cspA (Cold shock protein), Clostridioides difficile

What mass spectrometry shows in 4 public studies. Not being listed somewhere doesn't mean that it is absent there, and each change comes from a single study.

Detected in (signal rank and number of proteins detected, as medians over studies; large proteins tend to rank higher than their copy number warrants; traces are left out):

- cultured cells — rank 260 of 1600 (3 studies, 110 to 870)
- cultured cells (Clostridioides difficile with Agathobacter rectalis) — rank 400 of 1700 (1 study)

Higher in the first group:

- co-culture with Agathobacter rectalis vs mono-culture — Clostridioides difficile 630 grown anaerobically in mGAM medium — 2.8× (n=4)
- spores vs vegetative cells — spores of Clostridioides difficile 630 vs vegetative cells of Clostridioides difficile 630 grown in culture — 49× (n=3)